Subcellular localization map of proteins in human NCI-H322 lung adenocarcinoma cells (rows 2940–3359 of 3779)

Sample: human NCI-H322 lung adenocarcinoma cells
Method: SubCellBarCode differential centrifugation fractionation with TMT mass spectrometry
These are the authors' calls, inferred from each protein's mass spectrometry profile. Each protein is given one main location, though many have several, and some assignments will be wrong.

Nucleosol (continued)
Gene	Protein id	Name	Note
SMPDL3A	Q92484	Cyclic GMP-AMP phosphodiesterase SMPDL3A	UniProt's location: secreted
SNAPC1	Q16533	snRNA-activating protein complex subunit 1	
SNAPC4	Q5SXM2	snRNA-activating protein complex subunit 4	
SND1	Q7KZF4	Staphylococcal nuclease domain-containing protein 1	
SP1	P08047	Transcription factor Sp1	
SP2	Q02086	Transcription factor Sp2	
SP3	Q02447	Transcription factor Sp3	
SP4	Q02446	Transcription factor Sp4	
SPDL1	Q96EA4	Protein Spindly	
SPECC1L	Q69YQ0	Cytospin-A	UniProt's location: cytoplasm and cytoskeleton
SPIN1	Q9Y657	Spindlin-1	
SPTAN1	Q13813	Spectrin alpha chain, non-erythrocytic 1	UniProt's location: cytoplasm and cytoskeleton
SPTBN1	Q01082	Spectrin beta chain, non-erythrocytic 1	UniProt's location: cytoplasm and cytoskeleton
SREK1	Q8WXA9	Splicing regulatory glutamine/lysine-rich protein 1	
SRRM1	Q8IYB3	Serine/arginine repetitive matrix protein 1	
SRRM2	Q9UQ35	Serine/arginine repetitive matrix protein 2	
SRRT	Q9BXP5	Serrate RNA effector molecule homolog	
SRSF11	Q05519	Serine/arginine-rich splicing factor 11	
SRSF2	Q01130	Serine/arginine-rich splicing factor 2	
SS18	Q15532	Protein SSXT	
SSBP4	Q9BWG4	Single-stranded DNA-binding protein 4	
STK35	Q8TDR2	Serine/threonine-protein kinase 35	
SUGP1	Q8IWZ8	SURP and G-patch domain-containing protein 1	
SUMF1	Q8NBK3	Formylglycine-generating enzyme	UniProt's location: endoplasmic reticulum
SUMF2	Q8NBJ7	Inactive C-alpha-formylglycine-generating enzyme 2	UniProt's location: endoplasmic reticulum
SUMO1	P63165	Small ubiquitin-related modifier 1	
SUOX	P51687	Sulfite oxidase, mitochondrial	UniProt's location: mitochondrion
SUPT5H	O00267	Transcription elongation factor SPT5	
TAF10	Q12962	Transcription initiation factor TFIID subunit 10	
TAF4	O00268	Transcription initiation factor TFIID subunit 4	
TCEA2	Q15560	Transcription elongation factor A protein 2	
TCEAL1	Q15170	Transcription elongation factor A protein-like 1	
TCERG1	O14776	Transcription elongation regulator 1	
TCOF1	Q13428	Treacle protein	
TEAD1	P28347	Transcriptional enhancer factor TEF-1	
TEAD3	Q99594	Transcriptional enhancer factor TEF-5	
TERF2IP	Q9NYB0	Telomeric repeat-binding factor 2-interacting protein 1	
TET2	Q6N021	Methylcytosine dioxygenase TET2	
TFDP2	Q14188	Transcription factor Dp-2	
TIA1	P31483	Cytotoxic granule associated RNA binding protein TIA1	
TIAL1	Q01085	Nucleolysin TIAR	
TIMELESS	Q9UNS1	Protein timeless homolog	
TIMM13	Q9Y5L4	Mitochondrial import inner membrane translocase subunit Tim13	UniProt's location: mitochondrion
TIMM8A	O60220	Mitochondrial import inner membrane translocase subunit Tim8 A	UniProt's location: mitochondrion
TIMM8B	Q9Y5J9	Mitochondrial import inner membrane translocase subunit Tim8 B	UniProt's location: mitochondrion
TLE1	Q04724	Transducin-like enhancer protein 1	
TLE4	Q04727	Transducin-like enhancer protein 4	
TLK1	Q9UKI8	Serine/threonine-protein kinase tousled-like 1	
TLK2	Q86UE8	Serine/threonine-protein kinase tousled-like 2	
TNKS1BP1	Q9C0C2	182 kDa tankyrase-1-binding protein	
TOPBP1	Q92547	DNA topoisomerase 2-binding protein 1	
TOX4	O94842	TOX high mobility group box family member 4	
TP53	P04637	Cellular tumor antigen p53	
TPX2	Q9ULW0	Targeting protein for Xklp2	
TRIAP1	O43715	TP53-regulated inhibitor of apoptosis 1	UniProt's location: mitochondrion
TRIM24	O15164	Transcription intermediary factor 1-alpha	
TRMT1	Q9NXH9	tRNA (guanine(26)-N(2))-dimethyltransferase	
TRMT10A	Q8TBZ6	tRNA methyltransferase 10 homolog A	
TRNAU1AP	Q9NX07	tRNA selenocysteine 1-associated protein 1	
TRPS1	Q9UHF7	Zinc finger transcription factor Trps1	
TSEN2	Q8NCE0	tRNA-splicing endonuclease subunit Sen2	
TSEN54	Q7Z6J9	tRNA-splicing endonuclease subunit Sen54	
TTC19	Q6DKK2	Tetratricopeptide repeat protein 19, mitochondrial	UniProt's location: mitochondrion
TUSC1	Q2TAM9	Tumor suppressor candidate gene 1 protein	
TWSG1	Q9GZX9	Twisted gastrulation protein homolog 1	UniProt's location: secreted
TXNDC12	O95881	Thioredoxin domain-containing protein 12	UniProt's location: endoplasmic reticulum
TXNDC5	Q8NBS9	Thioredoxin domain-containing protein 5	UniProt's location: endoplasmic reticulum
U2AF1	Q01081	Splicing factor U2AF 35 kDa subunit	
U2AF2	P26368	Splicing factor U2AF 65 kDa subunit	
UACA	Q9BZF9	Uveal autoantigen with coiled-coil domains and ankyrin repeats	
UHRF2	Q96PU4	E3 ubiquitin-protein ligase UHRF2	
UNK	Q9C0B0	RING finger protein unkempt homolog	UniProt's location: cytoplasm
USP1	O94782	Ubiquitin carboxyl-terminal hydrolase 1	
USP28	Q96RU2	Ubiquitin carboxyl-terminal hydrolase 28	
USP3	Q9Y6I4	Ubiquitin carboxyl-terminal hydrolase 3	
USP34	Q70CQ2	Ubiquitin carboxyl-terminal hydrolase 34	
USP37	Q86T82	Ubiquitin carboxyl-terminal hydrolase 37	
USP48	Q86UV5	Ubiquitin carboxyl-terminal hydrolase 48	
USP7	Q93009	Ubiquitin carboxyl-terminal hydrolase 7	
UTS2	O95399	Urotensin-2	UniProt's location: secreted
VPS41	P49754	Vacuolar protein sorting-associated protein 41 homolog	UniProt's location: endosome membrane and late endosome membrane
VRK1	Q99986	Serine/threonine-protein kinase VRK1	
WAC	Q9BTA9	WW domain-containing adapter protein with coiled-coil	
WBP11	Q9Y2W2	WW domain-binding protein 11	
WBP4	O75554	WW domain-binding protein 4	
WDHD1	O75717	WD repeat and HMG-box DNA-binding protein 1	
WRNIP1	Q96S55	ATPase WRNIP1	
XRCC1	P18887	DNA repair protein XRCC1	
XRCC2	O43543	DNA repair protein XRCC2	
XRCC4	Q13426	DNA repair protein XRCC4	
XRN2	Q9H0D6	5'-3' exoribonuclease 2	
YAF2	Q8IY57	YY1-associated factor 2	
YY1	P25490	Transcriptional repressor protein YY1	
YY2	O15391	Transcription factor YY2	
ZBED1	O96006	E3 SUMO-protein ligase ZBED1	
ZBTB10	Q96DT7	Zinc finger and BTB domain-containing protein 10	
ZBTB14	O43829	Zinc finger and BTB domain-containing protein 14	
ZBTB43	O43298	Zinc finger and BTB domain-containing protein 43	
ZBTB5	O15062	Zinc finger and BTB domain-containing protein 5	
ZC3H15	Q8WU90	Zinc finger CCCH domain-containing protein 15	
ZC3H7A	Q8IWR0	Zinc finger CCCH domain-containing protein 7A	
ZC3HC1	Q86WB0	Zinc finger C3HC-type protein 1	
ZFYVE9	O95405	Zinc finger FYVE domain-containing protein 9	UniProt's location: cytoplasm and early endosome membrane
ZHX1	Q9UKY1	Zinc fingers and homeoboxes protein 1	
ZHX2	Q9Y6X8	Zinc fingers and homeoboxes protein 2	
ZHX3	Q9H4I2	Zinc fingers and homeoboxes protein 3	
ZKSCAN3	Q9BRR0	Zinc finger protein with KRAB and SCAN domains 3	
ZMIZ2	Q8NF64	Zinc finger MIZ domain-containing protein 2	
ZMYM2	Q9UBW7	Zinc finger MYM-type protein 2	
ZNF131	P52739	Zinc finger protein 131	
ZNF143	P52747	Zinc finger protein 143	
ZNF185	O15231	Zinc finger protein 185	UniProt's location: cytoplasm and cytoskeleton
ZNF195	O14628	Zinc finger protein 195	
ZNF207	O43670	BUB3-interacting and GLEBS motif-containing protein ZNF207	
ZNF217	O75362	Zinc finger protein 217	
ZNF239	Q16600	Zinc finger protein 239	
ZNF318	Q5VUA4	Zinc finger protein 318	
ZNF410	Q86VK4	Zinc finger protein 410	
ZNF414	Q96IQ9	Zinc finger protein 414	
ZNF516	Q92618	Zinc finger protein 516	
ZNF579	Q8NAF0	Zinc finger protein 579	
ZNF581	Q9P0T4	Zinc finger protein 581	
ZNF598	Q86UK7	E3 ubiquitin-protein ligase ZNF598	UniProt's location: cytoplasm and cytosol
ZNF609	O15014	Zinc finger protein 609	
ZNF618	Q5T7W0	Zinc finger protein 618	
ZNF622	Q969S3	Cytoplasmic 60S subunit biogenesis factor ZNF622	
ZNF654	Q8IZM8	Zinc finger protein 654	
ZNF655	Q8N720	Zinc finger protein 655	
ZNF830	Q96NB3	Zinc finger protein 830	
ZZZ3	Q8IYH5	ZZ-type zinc finger-containing protein 3	

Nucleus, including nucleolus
Gene	Accession	Name	Note
AATF	Q9NY61	Protein AATF	
ABT1	Q9ULW3	Activator of basal transcription 1	
ADAR	P55265	Double-stranded RNA-specific adenosine deaminase	
AHCTF1	Q8WYP5	Protein ELYS	
ALYREF	Q86V81	THO complex subunit 4	
ARHGAP11A	Q6P4F7	Rho GTPase-activating protein 11A	
ASH1L	Q9NR48	Histone-lysine N-methyltransferase ASH1L	
ATAD2	Q6PL18	ATPase family AAA domain-containing protein 2	
ATAD2B	Q9ULI0	ATPase family AAA domain-containing protein 2B	
ATAD5	Q96QE3	ATPase family AAA domain-containing protein 5	
BAZ1B	Q9UIG0	Tyrosine-protein kinase BAZ1B	
BAZ2A	Q9UIF9	Bromodomain adjacent to zinc finger domain protein 2A	
BAZ2B	Q9UIF8	Bromodomain adjacent to zinc finger domain protein 2B	
BMS1	Q14692	Ribosome biogenesis protein BMS1 homolog	
BRD1	O95696	Bromodomain-containing protein 1	
BRIX1	Q8TDN6	Ribosome biogenesis protein BRX1 homolog	
BRPF1	P55201	Peregrin	
BRWD1	Q9NSI6	Bromodomain and WD repeat-containing protein 1	
BYSL	Q13895	Bystin	
CCDC59	Q9P031	Thyroid transcription factor 1-associated protein 26	
CCDC86	Q9H6F5	Coiled-coil domain-containing protein 86	
CDC40	O60508	Pre-mRNA-processing factor 17	
CDCA7L	Q96GN5	Cell division cycle-associated 7-like protein	
CDCA8	Q53HL2	Borealin	
CDYL2	Q8N8U2	Chromodomain Y-like protein 2	
CEBPB	P17676	CCAAT/enhancer-binding protein beta	
CEBPZ	Q03701	CCAAT/enhancer-binding protein zeta	
CENPB	P07199	Major centromere autoantigen B	
CENPC	Q03188	Centromere protein C	
CENPN	Q96H22	Centromere protein N	
CENPP	Q6IPU0	Centromere protein P	
CENPQ	Q7L2Z9	Centromere protein Q	
CENPV	Q7Z7K6	Centromere protein V	
CENPW	Q5EE01	Centromere protein W	
CHD2	O14647	Chromodomain-helicase-DNA-binding protein 2	
CHTOP	Q9Y3Y2	Chromatin target of PRMT1 protein	
CTDSPL2	Q05D32	CTD small phosphatase-like protein 2	
DCAF13	Q9NV06	DDB1- and CUL4-associated factor 13	
DDX10	Q13206	Probable ATP-dependent RNA helicase DDX10	
DDX18	Q9NVP1	ATP-dependent RNA helicase DDX18	
DDX21	Q9NR30	Nucleolar RNA helicase 2	
DDX24	Q9GZR7	ATP-dependent RNA helicase DDX24	
DDX27	Q96GQ7	Probable ATP-dependent RNA helicase DDX27	
DDX31	Q9H8H2	ATP-dependent DNA helicase DDX31	
DDX50	Q9BQ39	ATP-dependent RNA helicase DDX50	
DDX51	Q8N8A6	ATP-dependent RNA helicase DDX51	
DDX52	Q9Y2R4	Probable ATP-dependent RNA helicase DDX52	
DDX54	Q8TDD1	ATP-dependent RNA helicase DDX54	
DDX56	Q9NY93	Probable ATP-dependent RNA helicase DDX56	
DEF6	Q9H4E7	Differentially expressed in FDCP 6 homolog	
DHX33	Q9H6R0	ATP-dependent RNA helicase DHX33	
DKC1	O60832	H/ACA ribonucleoprotein complex subunit DKC1	
DNTTIP2	Q5QJE6	Deoxynucleotidyltransferase terminal-interacting protein 2	
DOT1L	Q8TEK3	Histone-lysine N-methyltransferase, H3 lysine-79 specific	
EBNA1BP2	Q99848	Probable rRNA-processing protein EBP2	
ELAVL1	Q15717	ELAV-like protein 1	
ESF1	Q9H501	ESF1 homolog	
FBL	P22087	rRNA 2'-O-methyltransferase fibrillarin	
FLYWCH1	Q4VC44	FLYWCH-type zinc finger-containing protein 1	
FSAF1	Q8NDD1	40S small subunit processome assembly factor 1	
FTSJ3	Q8IY81	pre-rRNA 2'-O-ribose RNA methyltransferase FTSJ3	
FYTTD1	Q96QD9	UAP56-interacting factor	
GAR1	Q9NY12	H/ACA ribonucleoprotein complex subunit 1	
GLE1	Q53GS7	mRNA export factor GLE1	
GLYR1	Q49A26	Cytokine-like nuclear factor N-PAC	
GNL2	Q13823	Nucleolar GTP-binding protein 2	
GNL3	Q9BVP2	Guanine nucleotide-binding protein-like 3	
GPANK1	O95872	G patch domain and ankyrin repeat-containing protein 1	
GTPBP4	Q9BZE4	GTP-binding protein 4	
HEATR1	Q9H583	HEAT repeat-containing protein 1	
HIRA	P54198	Protein HIRA	
HMGN4	O00479	High mobility group nucleosome-binding domain-containing protein 4	
HNRNPA1	P09651	Heterogeneous nuclear ribonucleoprotein A1	
HNRNPA2B1	P22626	Heterogeneous nuclear ribonucleoproteins A2/B1	
HNRNPA3	P51991	Heterogeneous nuclear ribonucleoprotein A3	
HNRNPC	P07910	Heterogeneous nuclear ribonucleoproteins C1/C2	
HNRNPDL	O14979	Heterogeneous nuclear ribonucleoprotein D-like	
HNRNPH3	P31942	Heterogeneous nuclear ribonucleoprotein H3	
HNRNPL	P14866	Heterogeneous nuclear ribonucleoprotein L	
HNRNPR	O43390	Heterogeneous nuclear ribonucleoprotein R	
HP1BP3	Q5SSJ5	Heterochromatin protein 1-binding protein 3	
IKZF5	Q9H5V7	Zinc finger protein Pegasus	
ILF2	Q12905	Interleukin enhancer-binding factor 2	
IMP3	Q9NV31	U3 small nucleolar ribonucleoprotein protein IMP3	
IMP4	Q96G21	U3 small nucleolar ribonucleoprotein protein IMP4	
INCENP	Q9NQS7	Inner centromere protein	
INO80	Q9ULG1	Chromatin-remodeling ATPase INO80	
INO80B	Q9C086	INO80 complex subunit B	
INO80D	Q53TQ3	INO80 complex subunit D	
INO80E	Q8NBZ0	INO80 complex subunit E	
ITGB3BP	Q13352	Centromere protein R	
JDP2	Q8WYK2	Jun dimerization protein 2	
KAT6A	Q92794	Histone acetyltransferase KAT6A	
KDM5A	P29375	Lysine-specific demethylase 5A	
KMT2A	Q03164	Histone-lysine N-methyltransferase 2A	
KNOP1	Q1ED39	Lysine-rich nucleolar protein 1	
KRI1	Q8N9T8	Protein KRI1 homolog	
KRR1	Q13601	KRR1 small subunit processome component homolog	
LAS1L	Q9Y4W2	Ribosomal biogenesis protein LAS1L	
LEMD3	Q9Y2U8	Inner nuclear membrane protein Man1	
LMNB2	Q03252	Lamin-B2	
MAFG	O15525	Transcription factor MafG	
MAFK	O60675	Transcription factor MafK	
MAK16	Q9BXY0	Protein MAK16 homolog	
MATR3	P43243	Matrin-3	
MBD1	Q9UIS9	Methyl-CpG-binding domain protein 1	
MECP2	P51608	Methyl-CpG-binding protein 2	
MEN1	O00255	Menin	
MIS18BP1	Q6P0N0	Mis18-binding protein 1	
MKI67	P46013	Proliferation marker protein Ki-67	
MPHOSPH10	O00566	U3 small nucleolar ribonucleoprotein protein MPP10	
MTF2	Q9Y483	Metal-response element-binding transcription factor 2	
MYBBP1A	Q9BQG0	Myb-binding protein 1A	
MYEF2	Q9P2K5	Myelin expression factor 2	
NAT10	Q9H0A0	RNA cytidine acetyltransferase	
NGDN	Q8NEJ9	Neuroguidin	
NHP2	Q9NX24	H/ACA ribonucleoprotein complex subunit 2	
NIFK	Q9BYG3	MKI67 FHA domain-interacting nucleolar phosphoprotein	
NIP7	Q9Y221	60S ribosome subunit biogenesis protein NIP7 homolog	
NKRF	O15226	NF-kappa-B-repressing factor	
NOC2L	Q9Y3T9	Nucleolar complex protein 2 homolog	
NOC3L	Q8WTT2	Nucleolar complex protein 3 homolog	
NOC4L	Q9BVI4	Nucleolar complex protein 4 homolog	
NOL10	Q9BSC4	Nucleolar protein 10	
NOL11	Q9H8H0	Nucleolar protein 11	
NOL6	Q9H6R4	Nucleolar protein 6	
NOL7	Q9UMY1	U3 small nucleolar RNA-associated protein NOL7	
NOL8	Q76FK4	Nucleolar protein 8	
NOL9	Q5SY16	Polynucleotide 5'-hydroxyl-kinase NOL9	
NOP10	Q9NPE3	H/ACA ribonucleoprotein complex subunit 3	
NOP2	P46087	28S rRNA (cytosine(4447)-C(5))-methyltransferase	
NOP56	O00567	Nucleolar protein 56	
NOP58	Q9Y2X3	Nucleolar protein 58	
NOVA2	Q9UNW9	RNA-binding protein Nova-2	
NRM	Q8IXM6	Nurim	
NSA2	O95478	Ribosome biogenesis protein NSA2 homolog	
NUP133	Q8WUM0	Nuclear pore complex protein Nup133	
NUP155	O75694	Nuclear pore complex protein Nup155	
NUP160	Q12769	Nuclear pore complex protein Nup160	
NUP205	Q92621	Nuclear pore complex protein Nup205	
NUP210	Q8TEM1	Nuclear pore membrane glycoprotein 210	
NUP93	Q8N1F7	Nuclear pore complex protein Nup93	
NVL	O15381	Nuclear valosin-containing protein-like	
ORMDL3	Q8N138	ORM1-like protein 3	UniProt's location: endoplasmic reticulum
PAK1IP1	Q9NWT1	p21-activated protein kinase-interacting protein 1	
PBRM1	Q86U86	Protein polybromo-1	
PDCD11	Q14690	Protein RRP5 homolog	
PHF14	O94880	PHD finger protein 14	
PHF2	O75151	Lysine-specific demethylase PHF2	
PHIP	Q8WWQ0	PH-interacting protein	
PINX1	Q96BK5	PIN2/TERF1-interacting telomerase inhibitor 1	
PNN	Q9H307	Pinin	
POLR1B	Q9H9Y6	DNA-directed RNA polymerase I subunit RPA2	
POM121	Q96HA1	Nuclear envelope pore membrane protein POM 121	
PRR14	Q9BWN1	Proline-rich protein 14	
PWP2	Q15269	Periodic tryptophan protein 2 homolog	
PWWP2A	Q96N64	PWWP domain-containing protein 2A	
RAI1	Q7Z5J4	Retinoic acid-induced protein 1	
RALY	Q9UKM9	RNA-binding protein Raly	
RBM19	Q9Y4C8	Probable RNA-binding protein 19	
RBM28	Q9NW13	RNA-binding protein 28	
RBM34	P42696	RNA-binding protein 34	
RBM45	Q8IUH3	RNA-binding protein 45	
RBM5	P52756	RNA-binding protein 5	
RBMX	P38159	RNA-binding motif protein, X chromosome	
RBMXL1	Q96E39	RNA binding motif protein, X-linked-like-1	
RCL1	Q9Y2P8	RNA 3'-terminal phosphate cyclase-like protein	
REXO4	Q9GZR2	RNA exonuclease 4	
RNF6	Q9Y252	E3 ubiquitin-protein ligase RNF6	
RNPS1	Q15287	RNA-binding protein with serine-rich domain 1	
RPF1	Q9H9Y2	Ribosome production factor 1	
RPF2	Q9H7B2	Ribosome production factor 2 homolog	
RPL7L1	Q6DKI1	Ribosomal protein uL30-like	
RRP1	P56182	Ribosomal RNA processing protein 1 homolog A	
RRP12	Q5JTH9	RRP12-like protein	
RRP1B	Q14684	Ribosomal RNA processing protein 1 homolog B	
RRP36	Q96EU6	Ribosomal RNA processing protein 36 homolog	
RRP7A	Q9Y3A4	Ribosomal RNA-processing protein 7 homolog A	
RRP8	O43159	Ribosomal RNA-processing protein 8	
RRP9	O43818	U3 small nucleolar RNA-interacting protein 2	
RRS1	Q15050	Ribosome biogenesis regulatory protein homolog	
RSF1	Q96T23	Remodeling and spacing factor 1	
RSL1D1	O76021	Ribosomal L1 domain-containing protein 1	
RSL24D1	Q9UHA3	Probable ribosome biogenesis protein RLP24	
SAFB	Q15424	Scaffold attachment factor B1	
SAFB2	Q14151	Scaffold attachment factor B2	
SAP18	O00422	Histone deacetylase complex subunit SAP18	
SCAF1	Q9H7N4	Splicing factor, arginine/serine-rich 19	
SENP1	Q9P0U3	Sentrin-specific protease 1	
SENP3	Q9H4L4	Sentrin-specific protease 3	
SLTM	Q9NWH9	SAFB-like transcription modulator	
SMARCA1	P28370	SWI/SNF-related matrix-associated actin-dependent regulator of chromatin subfamily A member 1	
SMARCA5	O60264	SWI/SNF-related matrix-associated actin-dependent regulator of chromatin subfamily A member 5	
SMPD4	Q9NXE4	Sphingomyelin phosphodiesterase 4	
SON	P18583	Protein SON	
SPEN	Q96T58	Msx2-interacting protein	
SRFBP1	Q8NEF9	Serum response factor-binding protein 1	UniProt's location: cytoplasm and perinuclear region
SRSF9	Q13242	Serine/arginine-rich splicing factor 9	
STRBP	Q96SI9	Spermatid perinuclear RNA-binding protein	UniProt's location: cytoplasm
SUGP2	Q8IX01	SURP and G-patch domain-containing protein 2	
SUN1	O94901	SUN domain-containing protein 1	
SUN2	Q9UH99	SUN domain-containing protein 2	
SURF6	O75683	Surfeit locus protein 6	
SUV39H1	O43463	Histone-lysine N-methyltransferase SUV39H1	
SUV39H2	Q9H5I1	Histone-lysine N-methyltransferase SUV39H2	
SYNE2	Q8WXH0	Nesprin-2	
SYNE3	Q6ZMZ3	Nesprin-3	
TBL3	Q12788	Transducin beta-like protein 3	
TEX10	Q9NXF1	Testis-expressed protein 10	
TFAP2C	Q92754	Transcription factor AP-2 gamma	
TMEM201	Q5SNT2	Transmembrane protein 201	
TMEM209	Q96SK2	Transmembrane protein 209	
TOR1AIP1	Q5JTV8	Torsin-1A-interacting protein 1	
TRA2A	Q13595	Transformer-2 protein homolog alpha	
TRA2B	P62995	Transformer-2 protein homolog beta	
TRIM27	P14373	Zinc finger protein RFP	
TTF1	Q15361	Transcription termination factor 1	
UBN1	Q9NPG3	Ubinuclein-1	
UBN2	Q6ZU65	Ubinuclein-2	
URB1	O60287	Nucleolar pre-ribosomal-associated protein 1	
URB2	Q14146	Unhealthy ribosome biogenesis protein 2 homolog	
USP36	Q9P275	Ubiquitin carboxyl-terminal hydrolase 36	
USP42	Q9H9J4	Ubiquitin carboxyl-terminal hydrolase 42	
UTP14A	Q9BVJ6	U3 small nucleolar RNA-associated protein 14 homolog A	
UTP15	Q8TED0	U3 small nucleolar RNA-associated protein 15 homolog	
UTP18	Q9Y5J1	U3 small nucleolar RNA-associated protein 18 homolog	
UTP20	O75691	Small subunit processome component 20 homolog	
UTP3	Q9NQZ2	Something about silencing protein 10	
WDR18	Q9BV38	WD repeat-containing protein 18	
WDR3	Q9UNX4	WD repeat-containing protein 3	
WDR36	Q8NI36	WD repeat-containing protein 36	
WDR43	Q15061	WD repeat-containing protein 43	
WDR46	O15213	WD repeat-containing protein 46	
WDR75	Q8IWA0	WD repeat-containing protein 75	
XPC	Q01831	DNA repair protein complementing XP-C cells	
ZBTB38	Q8NAP3	Zinc finger and BTB domain-containing protein 38	
ZC3H11A	O75152	Zinc finger CCCH domain-containing protein 11A	
ZC3H3	Q8IXZ2	Zinc finger CCCH domain-containing protein 3	
ZCCHC10	Q8TBK6	Zinc finger CCHC domain-containing protein 10	
ZCCHC7	Q8N3Z6	Zinc finger CCHC domain-containing protein 7	
ZFR	Q96KR1	Zinc finger RNA-binding protein	
ZFX	P17010	Zinc finger X-chromosomal protein	
ZMYND11	Q15326	Zinc finger MYND domain-containing protein 11	
ZNF174	Q15697	Zinc finger protein 174	
ZNF280C	Q8ND82	Zinc finger protein 280C	
ZNF326	Q5BKZ1	DBIRD complex subunit ZNF326	
ZNF397	Q8NF99	Zinc finger protein 397	
ZNF512	Q96ME7	Zinc finger protein 512	
ZNF646	O15015	Zinc finger protein 646	
ZNF865	P0CJ78	Zinc finger protein 865	

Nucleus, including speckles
Symbol	Accession	Name	Note
ACIN1	Q9UKV3	Apoptotic chromatin condensation inducer in the nucleus	
ADNP	Q9H2P0	Activity-dependent neuroprotector homeobox protein	
ADNP2	Q6IQ32	Activity-dependent neuroprotector homeobox protein 2	
AKAP8	O43823	A-kinase anchor protein 8	
ANKRD11	Q6UB99	Ankyrin repeat domain-containing protein 11	
AQR	O60306	RNA helicase aquarius	
ARID4A	P29374	AT-rich interactive domain-containing protein 4A	
ATF2	P15336	Cyclic AMP-dependent transcription factor ATF-2	
ATF3	P18847	Cyclic AMP-dependent transcription factor ATF-3	
ATF4	P18848	Cyclic AMP-dependent transcription factor ATF-4	
ATF7	P17544	Cyclic AMP-dependent transcription factor ATF-7	
ATRX	P46100	Transcriptional regulator ATRX	
BANP	Q8N9N5	Protein BANP	
BCL11A	Q9H165	BCL11 transcription factor A	
BCLAF1	Q9NYF8	Bcl-2-associated transcription factor 1	
BCOR	Q6W2J9	BCL-6 corepressor	
BEND3	Q5T5X7	BEN domain-containing protein 3	
BOP1	Q14137	Ribosome biogenesis protein BOP1	
BPTF	Q12830	Nucleosome-remodeling factor subunit BPTF	
BRD8	Q9H0E9	Bromodomain-containing protein 8	
BRPF3	Q9ULD4	Bromodomain and PHD finger-containing protein 3	
BRWD3	Q6RI45	Bromodomain and WD repeat-containing protein 3	
C19orf47	Q8N9M1	Uncharacterized protein C19orf47	
CAAP1	Q9H8G2	Caspase activity and apoptosis inhibitor 1	
CACTIN	Q8WUQ7	Splicing factor Cactin	
CBX1	P83916	Chromobox protein homolog 1	
CBX5	P45973	Chromobox protein homolog 5	
CCDC71	Q8IV32	Coiled-coil domain-containing protein 71	
CDCA2	Q69YH5	Cell division cycle-associated protein 2	
CDCA5	Q96FF9	Sororin	
CDYL	Q9Y232	Chromodomain Y-like protein	
CENPO	Q9BU64	Centromere protein O	
CHAF1A	Q13111	Chromatin assembly factor 1 subunit A	
CHAF1B	Q13112	Chromatin assembly factor 1 subunit B	
CHAMP1	Q96JM3	Chromosome alignment-maintaining phosphoprotein 1	
CHD4	Q14839	Chromodomain-helicase-DNA-binding protein 4	
CHERP	Q8IWX8	Calcium homeostasis endoplasmic reticulum protein	UniProt's location: cytoplasm and perinuclear region
CKAP2	Q8WWK9	Cytoskeleton-associated protein 2	UniProt's location: cytoplasm and cytoskeleton
CLK1	P49759	Dual specificity protein kinase CLK1	
CLK2	P49760	Dual specificity protein kinase CLK2	